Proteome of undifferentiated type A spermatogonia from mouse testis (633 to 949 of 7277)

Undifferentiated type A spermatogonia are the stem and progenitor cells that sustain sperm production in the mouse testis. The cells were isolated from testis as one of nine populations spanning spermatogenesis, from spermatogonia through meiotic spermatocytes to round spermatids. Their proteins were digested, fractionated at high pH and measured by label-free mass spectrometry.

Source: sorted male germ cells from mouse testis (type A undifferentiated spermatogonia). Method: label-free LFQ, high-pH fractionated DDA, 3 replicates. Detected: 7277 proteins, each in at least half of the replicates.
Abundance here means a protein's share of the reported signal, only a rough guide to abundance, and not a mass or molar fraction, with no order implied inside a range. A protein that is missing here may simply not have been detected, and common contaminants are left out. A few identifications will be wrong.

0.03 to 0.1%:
Gene,Protein name
Actn1,Alpha-actinin-1
Ahsa1,Activator of 90 kDa heat shock protein ATPase homolog 1
Ak2,"Adenylate kinase 2, mitochondrial"
Aldh7a1,Alpha-aminoadipic semialdehyde dehydrogenase
Ap1b1,AP-1 complex subunit beta-1
Apex1,DNA repair nuclease/redox regulator APEX1
Arhgap1,Rho GTPase-activating protein 1
Atp6v1b2,"V-type proton ATPase subunit B, brain isoform"
Atxn2l,Ataxin-2-like protein
Cmpk1,UMP-CMP kinase
Coro1a,Coronin-1A
Cttn,Src substrate cortactin
Ddt,D-dopachrome decarboxylase
Eif3g,Eukaryotic translation initiation factor 3 subunit G
Eif3h,Eukaryotic translation initiation factor 3 subunit H
Elob,Elongin-B
Etf1,Eukaryotic peptide chain release factor subunit 1
Ewsr1,RNA-binding protein EWS
G3bp1,Ras GTPase-activating protein-binding protein 1
Galk1,Galactokinase
Gnb2,Guanine nucleotide-binding protein G(I)/G(S)/G(T) subunit beta-2
Gstm1,Glutathione S-transferase Mu 1
Gtpbp4,GTP-binding protein 4
Hdac6,Protein deacetylase HDAC6
Hnrnpll,Heterogeneous nuclear ribonucleoprotein L-like
Iars2,"Isoleucine--tRNA ligase, mitochondrial"
Ipo4,Importin-4
Kiaa1671,Uncharacterized protein KIAA1671
Larp1,La-related protein 1
Lrrc59,Leucine-rich repeat-containing protein 59
Macroh2a1,Core histone macro-H2A.1
Mta2,Metastasis-associated protein MTA2
Nat10,RNA cytidine acetyltransferase
Ndufa4,Cytochrome c oxidase subunit NDUFA4
Nop58,Nucleolar protein 58
Npepps,Puromycin-sensitive aminopeptidase
Nup133,Nuclear pore complex protein Nup133
Nup214,Nuclear pore complex protein Nup214
Otub1,Ubiquitin thioesterase OTUB1
Pafah1b1,Platelet-activating factor acetylhydrolase IB subunit beta
Pitrm1,"Presequence protease, mitochondrial"
Pold1,DNA polymerase delta catalytic subunit
Prpf3,U4/U6 small nuclear ribonucleoprotein Prp3
Prpf4,U4/U6 small nuclear ribonucleoprotein Prp4
Psmb5,Proteasome subunit beta type-5
Psmb7,Proteasome subunit beta type-7
Psmd12,26S proteasome non-ATPase regulatory subunit 12
Ptgr1,Prostaglandin reductase 1
Rab7a,Ras-related protein Rab-7a
Rae1,mRNA export factor
Ranbp1,Ran-specific GTPase-activating protein
Rangap1,Ran GTPase-activating protein 1
Rbbp7,Histone-binding protein RBBP7
Rbm15,RNA-binding protein 15
Rbm39,RNA-binding protein 39
Rplp1,Large ribosomal subunit protein P1
S100a10,Protein S100-A10
Septin11,Septin-11
Sf3a3,Splicing factor 3A subunit 3
Smarca4,SWI/SNF-related matrix-associated actin-dependent regulator of chromatin subfamily A member 4
Sumo2,Small ubiquitin-related modifier 2
Thrap3,Thyroid hormone receptor-associated protein 3
Tra2b,Transformer-2 protein homolog beta
Ttll12,Tubulin--tyrosine ligase-like protein 12
Txn,Thioredoxin
Ube2i,SUMO-conjugating enzyme UBC9
Ube2k,Ubiquitin-conjugating enzyme E2 K
Usp14,Ubiquitin carboxyl-terminal hydrolase 14
Xrcc6,X-ray repair cross-complementing protein 6
Ythdf2,YTH domain-containing family protein 2

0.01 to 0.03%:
Gene,Description
Abce1,ATP-binding cassette sub-family E member 1
Abcf1,ATP-binding cassette sub-family F member 1
Acaa1a,"3-ketoacyl-CoA thiolase A, peroxisomal"
Acadm,"Medium-chain specific acyl-CoA dehydrogenase, mitochondrial"
Aco1,Cytoplasmic aconitate hydratase
Acot7,Cytosolic acyl coenzyme A thioester hydrolase
Acsl1,Long-chain-fatty-acid--CoA ligase 1
Actl6a,Actin-like protein 6A
Actr2,Actin-related protein 2
Actr3,Actin-related protein 3
Adprh,ADP-ribosylhydrolase ARH1
Adss2,Adenylosuccinate synthetase isozyme 2
Afdn,Afadin
Afg3l2,Mitochondrial inner membrane m-AAA protease component AFG3L2
Akap12,A-kinase anchor protein 12
Aldh1a1,Aldehyde dehydrogenase 1A1
Aldh9a1,4-trimethylaminobutyraldehyde dehydrogenase
Ankrd17,Ankyrin repeat domain-containing protein 17
Anp32e,Acidic leucine-rich nuclear phosphoprotein 32 family member E
Ap1g1,AP-1 complex subunit gamma-1
Ap2a1,AP-2 complex subunit alpha-1
Ap2a2,AP-2 complex subunit alpha-2
Armc6,Armadillo repeat-containing protein 6
Arpc2,Actin-related protein 2/3 complex subunit 2
Atad3a,ATPase family AAA domain-containing protein 3A
Atp1a1,Sodium/potassium-transporting ATPase subunit alpha-1
Atp5f1d,"ATP synthase F(1) complex subunit delta, mitochondrial"
Atp5mf,"ATP synthase F(0) complex subunit f, mitochondrial"
Banf1,Barrier-to-autointegration factor
Birc6,Dual E2 ubiquitin-conjugating enzyme/E3 ubiquitin-protein ligase BIRC6
Btf3l4,Transcription factor BTF3 homolog 4
Cab39,Calcium-binding protein 39
Capza2,F-actin-capping protein subunit alpha-2
Capzb,F-actin-capping protein subunit beta
Cbr1,Carbonyl reductase [NADPH] 1
Cbx1,Chromobox protein homolog 1
Ccdc6,Coiled-coil domain-containing protein 6
Cdc42,Cell division control protein 42 homolog
Cdk1,Cyclin-dependent kinase 1
Cfap65,Cilia- and flagella-associated protein 65
Cfdp1,Craniofacial development protein 1
Cherp,Calcium homeostasis endoplasmic reticulum protein
Chtop,Chromatin target of PRMT1 protein
Ckap4,Cytoskeleton-associated protein 4
Clpp,"ATP-dependent Clp protease proteolytic subunit, mitochondrial"
Cnbp,CCHC-type zinc finger nucleic acid binding protein
Cope,Coatomer subunit epsilon
Cox5b,"Cytochrome c oxidase subunit 5B, mitochondrial"
Cox6b1,Cytochrome c oxidase subunit 6B1
Cox6c,Cytochrome c oxidase subunit 6C
Cpsf1,Cleavage and polyadenylation specificity factor subunit 1
Ctnna1,Catenin alpha-1
Ctsb,Cathepsin B
Cul1,Cullin-1
Cul4a,Cullin-4A
Cyc1,"Cytochrome c1, heme protein, mitochondrial"
Cyct,"Cytochrome c, testis-specific"
Dazap1,DAZ-associated protein 1
Dcakd,Dephospho-CoA kinase domain-containing protein
Dcps,m7GpppX diphosphatase
Dctn2,Dynactin subunit 2
Ddx18,ATP-dependent RNA helicase DDX18
Dhfr,Dihydrofolate reductase
Dhx30,ATP-dependent RNA helicase DHX30
Dhx8,ATP-dependent RNA helicase DHX8
Dld,"Dihydrolipoyl dehydrogenase, mitochondrial"
Dnajc2,DnaJ homolog subfamily C member 2
Dnm2,Dynamin-2
Dnpep,Aspartyl aminopeptidase
Dock7,Dedicator of cytokinesis protein 7
Dync1li1,Cytoplasmic dynein 1 light intermediate chain 1
Eif1a,Eukaryotic translation initiation factor 1A
Eif2s3y,"Eukaryotic translation initiation factor 2 subunit 3, Y-linked"
Eif3e,Eukaryotic translation initiation factor 3 subunit E
Eif3k,Eukaryotic translation initiation factor 3 subunit K
Eif5,Eukaryotic translation initiation factor 5
Eif6,Eukaryotic translation initiation factor 6
Elac2,Zinc phosphodiesterase ELAC protein 2
Eml4,Echinoderm microtubule-associated protein-like 4
Eps15,Epidermal growth factor receptor substrate 15
Erh,Enhancer of rudimentary homolog
Fen1,Flap endonuclease 1
Fkbp6,Inactive peptidyl-prolyl cis-trans isomerase FKBP6
Fscn1,Fascin
Fsd1,Fibronectin type III and SPRY domain-containing protein 1
Gemin5,Gem-associated protein 5
Glo1,Lactoylglutathione lyase
Glod4,Glyoxalase domain-containing protein 4
Glud1,"Glutamate dehydrogenase 1, mitochondrial"
Grpel1,"GrpE protein homolog 1, mitochondrial"
Gstp1/Gstp2,Glutathione S-transferase P 1
Gtf2f2,General transcription factor IIF subunit 2
Gtf2i,General transcription factor II-I
Hdac2,Histone deacetylase 2
Hk1,Hexokinase-1
Hnrnpul1,Heterogeneous nuclear ribonucleoprotein U-like protein 1
Hnrnpul2,Heterogeneous nuclear ribonucleoprotein U-like protein 2
Hp1bp3,Heterochromatin protein 1-binding protein 3
Hprt1,Hypoxanthine-guanine phosphoribosyltransferase
Hsd17b12,Very-long-chain 3-oxoacyl-CoA reductase
Hspa4l,Heat shock 70 kDa protein 4L
Hsph1,Heat shock protein 105 kDa
Ide,Insulin-degrading enzyme
Idh3a,"Isocitrate dehydrogenase [NAD] subunit alpha, mitochondrial"
Idi1,Isopentenyl-diphosphate Delta-isomerase 1
Inca1,Protein INCA1
Itpa,Inosine triphosphate pyrophosphatase
Kif11,Kinesin-like protein KIF11
Lamb1,Laminin subunit beta-1
Lbr,Delta(14)-sterol reductase LBR
Lig3,DNA ligase 3
Lman1,Protein ERGIC-53
Lrrc40,Leucine-rich repeat-containing protein 40
Lsm8,U6 snRNA-associated Sm-like protein LSm8
Lta4h,Leukotriene A-4 hydrolase
Luc7l3,Luc7-like protein 3
Macroh2a2,Core histone macro-H2A.2
Magoh/Magohb,Protein mago nashi homolog
Mapre1,Microtubule-associated protein RP/EB family member 1
Mat2a,S-adenosylmethionine synthase isoform type-2
Mcam,Cell surface glycoprotein MUC18
Metap2,Methionine aminopeptidase 2
Mta1,Metastasis-associated protein MTA1
Mtatp8,ATP synthase F(0) complex subunit 8
Mtch2,Mitochondrial carrier homolog 2
Myef2,Myelin expression factor 2
Naa15,"N-alpha-acetyltransferase 15, NatA auxiliary subunit"
Nampt,Nicotinamide phosphoribosyltransferase
Nars1,"Asparagine--tRNA ligase, cytoplasmic"
Ndufv1,"NADH dehydrogenase [ubiquinone] flavoprotein 1, mitochondrial"
Nedd4,E3 ubiquitin-protein ligase NEDD4
Nln,"Neurolysin, mitochondrial"
Nlrp4c,"NACHT, LRR and PYD domains-containing protein 4C"
Nop2,28S rRNA (cytosine-C(5))-methyltransferase
Nrdc,Nardilysin
Nudt21,Cleavage and polyadenylation specificity factor subunit 5
Nup107,Nuclear pore complex protein Nup107
Nup62,Nuclear pore glycoprotein p62
Ogt,UDP-N-acetylglucosamine--peptide N-acetylglucosaminyltransferase 110 kDa subunit
Ola1,Obg-like ATPase 1
Oxct1,"Succinyl-CoA:3-ketoacid coenzyme A transferase 1, mitochondrial"
Oxsr1,Serine/threonine-protein kinase OSR1
Pcbp2,Poly(rC)-binding protein 2
Pdap1,28 kDa heat- and acid-stable phosphoprotein
Pdha1,"Pyruvate dehydrogenase E1 component subunit alpha, somatic form, mitochondrial"
Pds5b,Sister chromatid cohesion protein PDS5 homolog B
Pgp,Glycerol-3-phosphate phosphatase
Plrg1,Pleiotropic regulator 1
Pnn,Pinin
Polr1c,DNA-directed RNA polymerases I and III subunit RPAC1
Ppm1g,Protein phosphatase 1G
Ppp1cb,Serine/threonine-protein phosphatase PP1-beta catalytic subunit
Ppp2r2a,Serine/threonine-protein phosphatase 2A 55 kDa regulatory subunit B alpha isoform
Prkcsh,Glucosidase 2 subunit beta
Prmt5,Protein arginine N-methyltransferase 5
Prpf40a,Pre-mRNA-processing factor 40 homolog A
Prune1,Exopolyphosphatase PRUNE1
Psmb2,Proteasome subunit beta type-2
Psmb3,Proteasome subunit beta type-3
Psmd14,26S proteasome non-ATPase regulatory subunit 14
Psmd4,26S proteasome non-ATPase regulatory subunit 4
Psme2,Proteasome activator complex subunit 2
Ptpa,Serine/threonine-protein phosphatase 2A activator
Pygl,"Glycogen phosphorylase, liver form"
Qdpr,Dihydropteridine reductase
Rab6a,Ras-related protein Rab-6A
Rabep1,Rab GTPase-binding effector protein 1
Rad50,DNA repair protein RAD50
Rbm8a,RNA-binding protein 8A
Rbmxl1,"RNA binding motif protein, X-linked-like-1"
Rcc1,Regulator of chromosome condensation
Rdx,Radixin
Rfc2,Replication factor C subunit 2
Rfc4,Replication factor C subunit 4
Rffl,E3 ubiquitin-protein ligase rififylin
Rhoa/Rhoc,Transforming protein RhoA
Rnf17,RING finger protein 17
Rpa3,Replication protein A 14 kDa subunit
Rpap3,RNA polymerase II-associated protein 3
Rpl32,Large ribosomal subunit protein eL32
Rpl35,Large ribosomal subunit protein uL29
Rpl36a,Large ribosomal subunit protein eL42
Rpl37a,Large ribosomal subunit protein eL43
Rps23,Small ribosomal subunit protein uS12
Rps6ka3,Ribosomal protein S6 kinase alpha-3
Rtn4,Reticulon-4
Sall4,Sal-like protein 4
Sart3,"Spliceosome associated factor 3, U4/U6 recycling protein"
Sec13,Protein SEC13 homolog
Sec22b,Vesicle-trafficking protein SEC22b
Sec23ip,SEC23-interacting protein
Sec31a,Protein transport protein Sec31A
Serpinb6,Serpin B6
Set,Protein SET
Setdb1,Histone-lysine N-methyltransferase SETDB1
Sf3a2,Splicing factor 3A subunit 2
Sf3b5,Splicing factor 3B subunit 5
Sgta,Small glutamine-rich tetratricopeptide repeat-containing protein alpha
Sh3bgrl3,SH3 domain-binding glutamic acid-rich-like protein 3
Sin3a,Paired amphipathic helix protein Sin3a
Skic8,Superkiller complex protein 8
Slc3a2,Amino acid transporter heavy chain SLC3A2
Snrpa,U1 small nuclear ribonucleoprotein A
Snrpb,Small nuclear ribonucleoprotein-associated protein B
Snu13,NHP2-like protein 1
Snw1,SNW domain-containing protein 1
Snx3,Sorting nexin-3
Son,Protein SON
Srp54,Signal recognition particle subunit SRP54
Srpra,Signal recognition particle receptor subunit alpha
Srrt,Serrate RNA effector molecule homolog
Srsf9,Serine/arginine-rich splicing factor 9
St13,Hsc70-interacting protein
Stau1,Double-stranded RNA-binding protein Staufen homolog 1
Sucla2,"Succinate--CoA ligase [ADP-forming] subunit beta, mitochondrial"
Timm50,Mitochondrial import inner membrane translocase subunit TIM50
Tjp2,Tight junction protein 2
Tmed9,Transmembrane emp24 domain-containing protein 9
Tnpo1,Transportin-1
Tomm70,Mitochondrial import receptor subunit TOM70
Top1,DNA topoisomerase 1
Tp53bp1,TP53-binding protein 1
Tsnax,Translin-associated protein X
Txndc5,Thioredoxin domain-containing protein 5
Txnl1,Thioredoxin-like protein 1
Txnrd1,"Thioredoxin reductase 1, cytoplasmic"
U2af1,Splicing factor U2AF 35 kDa subunit
Ube2o,(E3-independent) E2 ubiquitin-conjugating enzyme UBE2O
Ube2v2,Ubiquitin-conjugating enzyme E2 variant 2
Ubr2,E3 ubiquitin-protein ligase UBR2
Ubxn1,UBX domain-containing protein 1
Uchl3/Uchl4,Ubiquitin carboxyl-terminal hydrolase isozyme L3
Ufd1,Ubiquitin recognition factor in ER-associated degradation protein 1
Uqcrb,Cytochrome b-c1 complex subunit 7
Uqcrfs1,"Cytochrome b-c1 complex subunit Rieske, mitochondrial"
Usp47,Ubiquitin carboxyl-terminal hydrolase 47
Utp20,Small subunit processome component 20 homolog
Vasp,Vasodilator-stimulated phosphoprotein
Vbp1,Prefoldin subunit 3
Vdac2,Non-selective voltage-gated ion channel VDAC2
Vdac3,Non-selective voltage-gated ion channel VDAC3
Wapl,Wings apart-like protein homolog
Xpo5,Exportin-5
Xpo7,Exportin-7
Yars1,"Tyrosine--tRNA ligase, cytoplasmic"
Ybx1,Y-box-binding protein 1
Ywhah,14-3-3 protein eta